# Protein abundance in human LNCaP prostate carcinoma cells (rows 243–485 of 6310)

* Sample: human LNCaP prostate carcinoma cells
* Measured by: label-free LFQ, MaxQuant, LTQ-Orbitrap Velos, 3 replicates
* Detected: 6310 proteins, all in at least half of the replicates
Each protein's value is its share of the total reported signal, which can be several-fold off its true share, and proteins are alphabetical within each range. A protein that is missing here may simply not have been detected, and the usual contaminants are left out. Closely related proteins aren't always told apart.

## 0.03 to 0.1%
* ABHD11 – sn-1-specific diacylglycerol lipase ABHD11
* ACSL1 – Long-chain-fatty-acid--CoA ligase 1
* ADH5 – Alcohol dehydrogenase class-3
* AHCY – Adenosylhomocysteinase
* AHNAK – Neuroblast differentiation-associated protein AHNAK
* AK1 – Adenylate kinase isoenzyme 1
* AK4 – Adenylate kinase 4, mitochondrial
* AKR1A1 – Aldo-keto reductase family 1 member A1
* ALDH18A1 – Delta-1-pyrroline-5-carboxylate synthase
* ALDH1B1 – Aldehyde dehydrogenase X, mitochondrial
* ALDH2 – Aldehyde dehydrogenase, mitochondrial
* ALDH3A2 – Aldehyde dehydrogenase family 3 member A2
* ANP32A – Acidic leucine-rich nuclear phosphoprotein 32 family member A
* AP2B1 – AP-2 complex subunit beta
* APMAP – Adipocyte plasma membrane-associated protein
* ARCN1 – Coatomer subunit delta
* ARF1 – ADP-ribosylation factor 1
* ARHGDIA – Rho GDP-dissociation inhibitor 1
* ATAD3A – ATPase family AAA domain-containing protein 3A
* ATIC – Bifunctional purine biosynthesis protein ATIC
* ATL3 – Atlastin-3
* ATP1B3 – Sodium/potassium-transporting ATPase subunit beta-3
* ATP5F1C – ATP synthase F(1) complex subunit gamma, mitochondrial
* ATP5PO – ATP synthase peripheral stalk subunit OSCP, mitochondrial
* BDH1 – D-beta-hydroxybutyrate dehydrogenase, mitochondrial
* BLVRB – Flavin reductase (NADPH)
* BPHL – Serine hydrolase BPHL
* BPNT1 – 3'(2'),5'-bisphosphate nucleotidase 1
* BRIX1 – Ribosome biogenesis protein BRX1 homolog
* CANX – Calnexin
* CARS1 – Cysteine--tRNA ligase, cytoplasmic
* CAT – Catalase
* CBX3 – Chromobox protein homolog 3
* CCAR2 – Cell cycle and apoptosis regulator protein 2
* CCDC47 – PAT complex subunit CCDC47
* CCT8 – T-complex protein 1 subunit theta
* CD9 – CD9 antigen
* CFL1 – Cofilin-1
* CIRBP – Cold-inducible RNA-binding protein
* CKAP4 – Cytoskeleton-associated protein 4
* CLPP – ATP-dependent Clp protease proteolytic subunit, mitochondrial
* COPB2 – Coatomer subunit beta'
* COPG1 – Coatomer subunit gamma-1
* COX7A2 – Cytochrome c oxidase subunit 7A2, mitochondrial
* CPT2 – Carnitine O-palmitoyltransferase 2, mitochondrial
* CS – Citrate synthase, mitochondrial
* CSNK2A1/CSNK2A3 – Casein kinase II subunit alpha
* CTNNA1 – Catenin alpha-1
* CYC1 – Cytochrome c1, heme protein, mitochondrial
* CYCS – Cytochrome c
* DARS1 – Aspartate--tRNA ligase, cytoplasmic
* DARS2 – Aspartate--tRNA ligase, mitochondrial
* DDB1 – DNA damage-binding protein 1
* DDX3X – ATP-dependent RNA helicase DDX3X
* DDX5 – Probable ATP-dependent RNA helicase DDX5
* DLD – Dihydrolipoyl dehydrogenase, mitochondrial
* ECI1 – Enoyl-CoA delta isomerase 1, mitochondrial
* ECI2 – Enoyl-CoA delta isomerase 2
* ECPAS – Proteasome adapter and scaffold protein ECM29
* EFTUD2 – 116 kDa U5 small nuclear ribonucleoprotein component
* EIF3B – Eukaryotic translation initiation factor 3 subunit B
* EIF3I – Eukaryotic translation initiation factor 3 subunit I
* EIF5A/EIF5AL1 – Eukaryotic translation initiation factor 5A-1
* EPPK1 – Epiplakin
* ERGIC1 – Endoplasmic reticulum-Golgi intermediate compartment protein 1
* ERO1A – ERO1-like protein alpha
* ERP29 – Endoplasmic reticulum resident protein 29
* ESD – S-formylglutathione hydrolase
* ESYT1 – Extended synaptotagmin-1
* FAAH – Fatty-acid amide hydrolase 1
* FARSA – Phenylalanine--tRNA ligase alpha subunit
* FKBP3 – Peptidyl-prolyl cis-trans isomerase FKBP3
* FTH1 – Ferritin heavy chain
* GAPDH – Glyceraldehyde-3-phosphate dehydrogenase
* GAR1 – H/ACA ribonucleoprotein complex subunit 1
* GCDH – Glutaryl-CoA dehydrogenase, mitochondrial
* GDI1 – Rab GDP dissociation inhibitor alpha
* GFPT1 – Glutamine--fructose-6-phosphate aminotransferase [isomerizing] 1
* GLO1 – Lactoylglutathione lyase
* GMPS – GMP synthase [glutamine-hydrolyzing]
* GOT1 – Aspartate aminotransferase, cytoplasmic
* GSR – Glutathione reductase, mitochondrial
* GSTM3 – Glutathione S-transferase Mu 3
* GTPBP4 – GTP-binding protein 4
* H1-2 – Histone H1.2
* H2AC11/H2AC18/H2AC20/… – Histone H2A type 1
* H2BC21 – Histone H2B type 2-E
* HADH – Hydroxyacyl-coenzyme A dehydrogenase, mitochondrial
* HADHB – Trifunctional enzyme subunit beta, mitochondrial
* HARS1 – Histidine--tRNA ligase, cytoplasmic
* HDHD5 – Haloacid dehalogenase-like hydrolase domain-containing 5
* HDLBP – Vigilin
* HEXB – Beta-hexosaminidase subunit beta
* HNRNPA2B1 – Heterogeneous nuclear ribonucleoproteins A2/B1
* HNRNPD – Heterogeneous nuclear ribonucleoprotein D0
* HNRNPDL – Heterogeneous nuclear ribonucleoprotein D-like
* HUWE1 – E3 ubiquitin-protein ligase HUWE1
* IDH1 – Isocitrate dehydrogenase [NADP] cytoplasmic
* IDH3B – Isocitrate dehydrogenase [NAD] subunit beta, mitochondrial
* IGF2R – Cation-independent mannose-6-phosphate receptor
* IMPDH2 – Inosine-5'-monophosphate dehydrogenase 2
* IPO5 – Importin-5
* IQGAP2 – Ras GTPase-activating-like protein IQGAP2
* JUP – cDNA FLJ60424, highly similar to Junction plakoglobin
* KARS1 – Lysine--tRNA ligase
* KHSRP – Far upstream element-binding protein 2
* LAMP2 – Lysosome-associated membrane glycoprotein 2
* LDHA – L-lactate dehydrogenase A chain
* LMNA – Prelamin-A/C
* LMNB2 – Lamin-B2
* LRBA – Lipopolysaccharide-responsive and beige-like anchor protein
* MAGOH – Protein mago nashi homolog
* MAP1B – Microtubule-associated protein 1B
* ME2 – NAD-dependent malic enzyme, mitochondrial
* MIA3 – Transport and Golgi organization protein 1 homolog
* MPI – Mannose-6-phosphate isomerase
* MRPL12 – Large ribosomal subunit protein bL12m
* MTCH2 – Mitochondrial carrier homolog 2
* MYBBP1A – Myb-binding protein 1A
* MYDGF – Myeloid-derived growth factor
* NADK2 – NAD kinase 2, mitochondrial
* NAMPT – Nicotinamide phosphoribosyltransferase
* NDUFA4 – Cytochrome c oxidase subunit NDUFA4
* NDUFA8 – NADH dehydrogenase [ubiquinone] 1 alpha subcomplex subunit 8
* NDUFA9 – NADH dehydrogenase [ubiquinone] 1 alpha subcomplex subunit 9, mitochondrial
* NDUFS1 – NADH-ubiquinone oxidoreductase 75 kDa subunit, mitochondrial
* NDUFS2 – NADH dehydrogenase [ubiquinone] iron-sulfur protein 2, mitochondrial
* NDUFS3 – NADH dehydrogenase [ubiquinone] iron-sulfur protein 3, mitochondrial
* NONO – Non-POU domain-containing octamer-binding protein
* NSF – Vesicle-fusing ATPase
* NSUN2 – RNA cytosine C(5)-methyltransferase NSUN2
* NUDC – Nuclear migration protein nudC
* NUP205 – Nuclear pore complex protein Nup205
* NUP210 – Nuclear pore membrane glycoprotein 210
* OLA1 – Obg-like ATPase 1
* PABPC1/PABPC3 – Polyadenylate-binding protein 1
* PCBP2 – Poly(rC)-binding protein 2
* PDCD4 – Programmed cell death protein 4
* PDCD6 – Programmed cell death protein 6
* PDHB – Pyruvate dehydrogenase E1 component subunit beta, mitochondrial
* PFN1 – Profilin-1
* PGM2 – Phosphopentomutase
* PLEC – Plectin
* PLGRKT – Plasminogen receptor (KT)
* PMPCA – Mitochondrial-processing peptidase subunit alpha
* PNPO – Pyridoxine-5'-phosphate oxidase
* PPP1CA – Serine/threonine-protein phosphatase PP1-alpha catalytic subunit
* PRDX4 – Peroxiredoxin-4
* PRKCSH – Glucosidase 2 subunit beta
* PRKD1 – Serine/threonine-protein kinase D1
* PRMT1 – Protein arginine N-methyltransferase 1
* PSAP – Prosaposin
* PSMA4 – Proteasome subunit alpha type-4
* PSMA5 – Proteasome subunit alpha type-5
* PSMA6 – Proteasome subunit alpha type-6
* PSMC2 – 26S proteasome regulatory subunit 7
* PSMC6 – 26S proteasome regulatory subunit 10B
* PSMD11 – 26S proteasome non-ATPase regulatory subunit 11
* PSMD13 – 26S proteasome non-ATPase regulatory subunit 13
* PSMD3 – 26S proteasome non-ATPase regulatory subunit 3
* PSMD6 – 26S proteasome non-ATPase regulatory subunit 6
* PTBP1 – Polypyrimidine tract-binding protein 1
* PTGES2 – Prostaglandin E synthase 2
* PTGES3 – Prostaglandin E synthase 3
* PYCR1 – Pyrroline-5-carboxylate reductase 1, mitochondrial
* PYGB – Glycogen phosphorylase, brain form
* RAB10 – Ras-related protein Rab-10
* RAD23B – UV excision repair protein RAD23 homolog B
* RAD50 – DNA repair protein RAD50
* RAN – GTP-binding nuclear protein Ran
* RARS1 – Arginine--tRNA ligase, cytoplasmic
* RBMX – RNA-binding motif protein, X chromosome
* RCN1 – Reticulocalbin-1
* RDH11 – Retinol dehydrogenase 11
* RO60 – RNA-binding protein RO60
* RPF2 – Ribosome production factor 2 homolog
* RPL12 – Large ribosomal subunit protein uL11
* RPL13A – Large ribosomal subunit protein uL13
* RPL15 – Large ribosomal subunit protein eL15
* RPL18 – Large ribosomal subunit protein eL18
* RPL19 – Large ribosomal subunit protein eL19
* RPL27 – Large ribosomal subunit protein eL27
* RPL6 – Large ribosomal subunit protein eL6
* RPLP0/RPLP0P6 – Large ribosomal subunit protein uL10
* RPS11 – Small ribosomal subunit protein uS17
* RPS12 – Small ribosomal subunit protein eS12
* RPS15A – Small ribosomal subunit protein uS8
* RPS18 – Small ribosomal subunit protein uS13
* RPS28 – Small ribosomal subunit protein eS28
* RPS3 – Small ribosomal subunit protein uS3
* RPS3A – Small ribosomal subunit protein eS1
* RPS5 – Small ribosomal subunit protein uS7
* RPS7 – Small ribosomal subunit protein eS7
* RPSA – Small ribosomal subunit protein uS2
* RRP12 – RRP12-like protein
* RTRAF – RNA transcription, translation and transport factor protein
* RUVBL1 – RuvB-like 1
* RUVBL2 – RuvB-like 2
* SART3 – Spliceosome associated factor 3, U4/U6 recycling protein
* SCP2 – Sterol carrier protein 2
* SDHA – Succinate dehydrogenase [ubiquinone] flavoprotein subunit, mitochondrial
* SEC63 – Translocation protein SEC63 homolog
* SF3A3 – Splicing factor 3A subunit 3
* SF3B1 – Splicing factor 3B subunit 1
* SFXN1 – Sideroflexin-1
* SLC25A4 – ADP/ATP translocase 1
* SLC3A2 – Amino acid transporter heavy chain SLC3A2
* SMC1A – Structural maintenance of chromosomes protein 1A
* SMC3 – Structural maintenance of chromosomes protein 3
* SMCHD1 – Structural maintenance of chromosomes flexible hinge domain-containing protein 1
* SNRNP70 – U1 small nuclear ribonucleoprotein 70 kDa
* SNRPB – Small nuclear ribonucleoprotein-associated proteins B and B'
* SNRPD2 – Small nuclear ribonucleoprotein Sm D2
* SPTAN1 – Spectrin alpha chain, non-erythrocytic 1
* SPTBN2 – Spectrin beta chain, non-erythrocytic 2
* SRP54 – Signal recognition particle subunit SRP54
* ST13/ST13P5/ST13P4 – Hsc70-interacting protein
* STEAP1 – STEAP1 protein
* STOML2 – Stomatin-like protein 2, mitochondrial
* STT3A – Dolichyl-diphosphooligosaccharide--protein glycosyltransferase subunit STT3A
* TARDBP – TAR DNA-binding protein 43
* THRAP3 – Thyroid hormone receptor-associated protein 3
* TIMM44 – Mitochondrial import inner membrane translocase subunit TIM44
* TPP1 – Tripeptidyl-peptidase 1
* TST – Thiosulfate sulfurtransferase
* TTLL12 – Tubulin--tyrosine ligase-like protein 12
* TUBA4A – Tubulin alpha-4A chain
* TUBB – Tubulin beta chain
* TUBB8/TUBB8B – Tubulin beta-8 chain
* UAP1 – UDP-N-acetylhexosamine pyrophosphorylase
* UBE2N/UBE2NL – Ubiquitin-conjugating enzyme E2 N
* UBTF – Nucleolar transcription factor 1
* UGGT1 – UDP-glucose:glycoprotein glucosyltransferase 1
* UQCRC1 – Cytochrome b-c1 complex subunit 1, mitochondrial
* USP14 – Ubiquitin carboxyl-terminal hydrolase 14
* USP7 – Ubiquitin carboxyl-terminal hydrolase 7
* WARS1 – Tryptophan--tRNA ligase, cytoplasmic
* WDR1 – WD repeat-containing protein 1
* XPO1 – Exportin-1
* XPOT – Exportin-T
* XRCC5 – X-ray repair cross-complementing protein 5
* YWHAE – 14-3-3 protein epsilon
* YWHAQ – 14-3-3 protein theta